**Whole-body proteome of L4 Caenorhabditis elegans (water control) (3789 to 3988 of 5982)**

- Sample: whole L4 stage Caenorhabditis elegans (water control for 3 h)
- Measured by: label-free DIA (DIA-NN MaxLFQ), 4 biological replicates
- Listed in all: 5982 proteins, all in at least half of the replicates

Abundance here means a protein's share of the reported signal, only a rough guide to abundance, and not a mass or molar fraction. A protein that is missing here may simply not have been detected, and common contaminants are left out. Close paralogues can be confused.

- Membrane magnesium transporter (B0334.15): 17 ppm, found in 3 of 4
- Nuclear speckle splicing regulatory protein 1 homolog (ccdc-55): 17 ppm
- Mitochondrial fission factor (F55F8.6): 17 ppm
- Putative glutaminase 2 (glna-2): 17 ppm
- Mitochondrial import inner membrane translocase subunit Tim10B (tin-9.2): 17 ppm
- Flavin-containing monooxygenase (C46H11.2): 17 ppm
- Y73C8B.2: 17 ppm
- Multidrug resistance protein mrp-7 (mrp-7): 17 ppm
- F37B1.2: 17 ppm
- alpha-1,2-Mannosidase (ZC506.1): 17 ppm
- T01G1.2: 17 ppm
- W09G3.7a: 17 ppm
- Methyltransf_25 domain-containing protein (C23H5.1): 17 ppm
- F01G12.2b: 17 ppm
- Cysteine dioxygenase 1 (cdo-1): 17 ppm
- SNAPIN protein homolog (snpn-1): 17 ppm
- C2H2-type domain-containing protein (Y48E1B.7): 17 ppm
- t-SNARE coiled-coil homology domain-containing protein (T10H9.3): 17 ppm
- DUF1279 domain-containing protein (Y56A3A.22): 17 ppm
- Nuclear receptor corepressor 1 (gei-8): 17 ppm, found in 3 of 4
- GDP-Man:Man(3)GlcNAc(2)-PP-Dol alpha-1,2-mannosyltransferase (algn-11): 17 ppm
- Lariat debranching enzyme (dbr-1): 17 ppm
- C24B9.3: 17 ppm
- WD_REPEATS_REGION domain-containing protein (C33H5.7): 17 ppm, found in 3 of 4
- Protein phosphatase 2B regulatory subunit cnb-1 (cnb-1): 17 ppm
- Calponin-homology (CH) domain-containing protein (T15B12.1a): 17 ppm
- Y69E1A.2: 17 ppm
- Protein seu-1 (seu-1): 17 ppm
- NAD kinase 2, mitochondrial (Y17G7B.10a): 17 ppm
- Homeobox protein ceh-38 (ceh-38): 17 ppm
- MFS domain-containing protein (T01B11.7): 17 ppm
- DRBM domain-containing protein (Y54E5A.6): 17 ppm
- Ectonucleotide pyrophosphatase/phosphodiesterase C27A7.1 (enpp-1): 17 ppm
- Chorein N-terminal domain-containing protein (C44H4.4): 17 ppm
- Laminin subunit alpha lam-3 (lam-3): 17 ppm
- RNA-directed RNA polymerase (F26A3.8a): 17 ppm
- Putative zinc finger matrin-type protein snu-23 (snu-23): 17 ppm
- Exocyst complex component 5 (sec-10): 17 ppm
- Sulfhydryl oxidase (T10H10.2): 17 ppm
- PIH1 domain-containing protein (F32D8.4): 17 ppm
- T19B4.5: 17 ppm
- Protein Fe65 homolog (feh-1): 17 ppm
- Glutathione peroxidase (R03G5.5a): 17 ppm
- RSD-2 domain-containing protein (F52G2.3): 17 ppm
- Y71H2AM.6a: 17 ppm
- T18H9.6: 17 ppm
- Amino acid transporter (T22E5.2b): 17 ppm
- Zinc finger CCCH domain-containing protein 14 (sut-2): 17 ppm
- Chromo domain-containing protein cec-4 (cec-4): 17 ppm
- General transcription factor IIF subunit 2 (Y39B6A.36): 17 ppm
- Y71H2B.5: 17 ppm
- F35H8.5a: 17 ppm
- MHD domain-containing protein (F53H8.1): 17 ppm
- GDP-fucose protein O-fucosyltransferase 1 (pfut-1): 17 ppm
- CHK domain-containing protein (C50F4.1): 17 ppm
- Amidophosphoribosyltransferase (T04A8.5): 17 ppm
- F17C11.7a: 17 ppm
- C01A2.4: 17 ppm
- HYPK_UBA domain-containing protein (F13G3.10a): 17 ppm
- J domain-containing protein (T24H10.3): 17 ppm
- PCI domain-containing protein 2 homolog (C27F2.10): 17 ppm
- long-chain-fatty-acid-CoA ligase (F28D1.9): 17 ppm
- Probable N-acetylgalactosaminyltransferase 9 (gly-9): 17 ppm
- GRIP and coiled-coil domain-containing protein 2 (gcc-2): 17 ppm
- Probable aldehyde oxidase gad-3 (gad-3): 17 ppm
- Probable ubiquitin carboxyl-terminal hydrolase K02C4.3 (K02C4.3): 17 ppm
- WD_REPEATS_REGION domain-containing protein (Y110A7A.9a): 17 ppm
- CUB_2 domain-containing protein (C32H11.12): 17 ppm
- D1081.7: 17 ppm
- C16D9.4: 17 ppm
- Partner of xrn-2 protein 1 (paxt-1): 17 ppm
- Y39D8C.1: 17 ppm
- Chloride intracellular channel exl-1 (exl-1): 17 ppm
- Cholesterol 7-desaturase (daf-36): 17 ppm
- tRNA methyltransferase 10 homolog A (F25H8.1a): 17 ppm
- F15A4.12: 17 ppm
- F14B8.5a: 17 ppm
- Dauer abnormal formation protein 25 (daf-25): 17 ppm
- K02C4.5: 17 ppm
- Tudor domain-containing protein (Y50D4C.3a): 17 ppm
- Kin17_mid domain-containing protein (Y52B11A.9): 17 ppm
- NAD-dependent protein deacetylase sir-2.1 (sir-2.1): 17 ppm
- JmjC domain-containing histone demethylation protein 1 (jhdm-1): 17 ppm
- Tyrosine-protein kinase receptor ver-3 (ver-3): 17 ppm
- Putative hydroxypyruvate isomerase (C05D11.5): 17 ppm
- SPRY domain-containing protein 7 (F18H3.1): 17 ppm
- Specificity protein transcription factor 3 (sptf-3): 17 ppm
- MARVEL domain-containing protein (K09G1.1b): 17 ppm
- CX domain-containing protein (H06I04.6b): 17 ppm
- C14B1.3: 17 ppm
- F29B9.8: 16 ppm
- F56G4.6: 16 ppm
- PAN2-PAN3 deadenylation complex subunit PAN3 (panl-3): 16 ppm
- RING-type domain-containing protein (T20F5.7): 16 ppm
- Anaphase-promoting complex subunit 1 (mat-2): 16 ppm
- F12F6.1: 16 ppm
- F27D9.6: 16 ppm
- Serine\/threonine-protein kinase PRP4 homolog (F22D6.5a): 16 ppm
- DUF3402 domain-containing protein (F10E7.8a): 16 ppm
- D2092.2: 16 ppm
- C34C6.4: 16 ppm
- F-box domain-containing protein (F42G2.8): 16 ppm, found in 3 of 4
- K09E9.3a: 16 ppm
- BTB domain-containing protein (D2045.8): 16 ppm
- DOMON domain-containing protein (F41D9.2a): 16 ppm
- B0513.2a: 16 ppm
- Probable ADP-dependent glucokinase (C50D2.7): 16 ppm
- Lipase_3 domain-containing protein (C40H1.7a): 16 ppm
- Y56A3A.6: 16 ppm
- Peptidyl-prolyl cis-trans isomerase 11 (cyn-11): 16 ppm
- Serine/threonine-protein kinase plk-2 (plk-2): 16 ppm
- TUG-UBL1 domain-containing protein (B0024.10): 16 ppm
- Serine/threonine-protein phosphatase 4 regulatory subunit ppfr-4 (ppfr-4): 16 ppm
- Zwei Ig domain protein zig-6 (zig-6): 16 ppm
- UBC core domain-containing protein (D1022.1a): 16 ppm
- C44C1.1: 16 ppm
- Ubiquitin-conjugating enzyme E2 W (ubc-16): 16 ppm
- Rap-GAP domain-containing protein (Y18H1A.3e): 16 ppm
- PH domain-containing protein (Y37D8A.25): 16 ppm
- F48F7.4: 16 ppm
- Lipid_desat domain-containing protein (Y53C10A.5): 16 ppm
- F20B10.3: 16 ppm
- Mediator of RNA polymerase II transcription subunit 4 (mdt-4): 16 ppm
- Extracellular serine/threonine protein kinase CeFam20 (famk-1): 16 ppm
- pre-mRNA 3' end processing protein pfs-2 (pfs-2): 16 ppm
- START domain-containing protein (T28D6.7): 16 ppm
- ATP-dependent DNA helicase II subunit 2 (R07E5.8a): 16 ppm
- Probable peptidyl-glycine alpha-amidating monooxygenase pamn-1 (pamn-1): 16 ppm
- C50F2.4: 16 ppm
- PWI domain-containing protein (F28D9.1): 16 ppm
- USP domain-containing protein (T22F3.2a): 16 ppm
- C54G4.6: 16 ppm
- M05D6.2: 16 ppm
- Y48A6B.13a: 16 ppm
- T22C1.7: 16 ppm
- F25E2.3: 16 ppm
- SUN domain-containing protein (R12E2.2): 16 ppm
- Heat shock protein Hsp-16.48/Hsp-16.49 (hsp-16.48): 16 ppm
- Sterol regulatory element binding protein sbp-1 (sbp-1): 16 ppm
- AA_TRNA_LIGASE_II domain-containing protein (F10C2.6): 16 ppm
- Nucleotid_trans domain-containing protein (Y57G11C.31): 16 ppm
- ABC1 domain-containing protein (Y32H12A.7a): 16 ppm
- Y7A9A.1: 16 ppm
- Golgin-84 (golg-5): 16 ppm
- Y105E8A.26a: 16 ppm
- Innexin-17 (inx-17): 16 ppm
- K11D2.5: 16 ppm
- MSP domain-containing protein (C35D10.11): 16 ppm
- Y119D3B.12a: 16 ppm
- BPL\/LPL catalytic domain-containing protein (F13H8.10a): 16 ppm
- F17B5.8: 16 ppm
- T01B7.6: 16 ppm
- Dual oxidase 1 (bli-3): 16 ppm
- N-acetyl-D-glucosamine kinase (W06B4.2): 16 ppm
- Gastrulation defective protein 1 (gad-1): 16 ppm
- Exchange factor for Arf-6 (efa-6): 16 ppm
- F08F8.9a: 16 ppm
- F15B9.10a: 16 ppm
- K08E7.8a: 16 ppm
- H19N07.3a: 16 ppm
- GPN-loop GTPase 3 (Y75B8A.14): 16 ppm
- Lysophosphatidylserine lipase ABHD12 (Y97E10AL.2): 16 ppm
- Y71D11A.2: 16 ppm
- Zyxin (zyx-1): 16 ppm
- F54D5.4: 16 ppm
- Putative syntaxin-4 (syx-4): 16 ppm
- F32A7.4a: 16 ppm
- C49A9.5: 16 ppm
- Thioredoxin domain-containing protein (ZK973.11): 16 ppm
- Exocyst complex component 6 (sec-15): 16 ppm
- Transcription factor lin-26 (lin-26): 16 ppm
- Oxidored_FMN domain-containing protein (F56D5.3): 16 ppm
- CREB homolog crh-1 (crh-1): 16 ppm
- N-acetyltransferase domain-containing protein (F40F4.7): 16 ppm
- Bromodomain-containing protein bet-1 (bet-1): 16 ppm
- Geranylgeranyl transferase type-1 subunit beta (Y48E1B.3a): 16 ppm
- Uncharacterized protein T09B9.4 (T09B9.4): 16 ppm
- Numb-related protein 1 (num-1): 16 ppm
- Y61A9LA.3a: 16 ppm
- UDP-glucuronosyltransferase (F08G5.5a): 16 ppm
- Inositol hexakisphosphate and diphosphoinositol-pentakisphosphate kinase (F46F11.1): 16 ppm
- Nonsense-mediated mRNA decay factor SMG8 (smg-8): 16 ppm
- C04E12.4: 16 ppm
- Transcription factor dpl-1 (dpl-1): 15 ppm
- RNA helicase (C46F11.4): 15 ppm
- C-type lectin domain-containing protein (Y46C8AL.5): 15 ppm
- Autophagy-related protein 9 (T22H9.2a): 15 ppm
- Decapping nuclease (M01G12.9): 15 ppm
- cGMP-dependent protein kinase (C09G4.2c): 15 ppm
- Chloride channel CLIC-like protein 1 (B0334.11a): 15 ppm, found in 3 of 4
- E3 ubiquitin-protein transferase MAEA (W09G3.2): 15 ppm
- Trehalase (W05E10.4b): 15 ppm
- T02H6.2: 15 ppm
- FYVE-type domain-containing protein (D1022.7a): 15 ppm
- Trimethylguanosine synthase (T08G11.4a): 15 ppm
- F38A5.7: 15 ppm
- R3H-assoc domain-containing protein (Y46G5A.18a): 15 ppm
- UBC core domain-containing protein (Y110A2AM.3a): 15 ppm
- C-CAP\/cofactor C-like domain-containing protein (C18E3.6a): 15 ppm
- F10E9.11: 15 ppm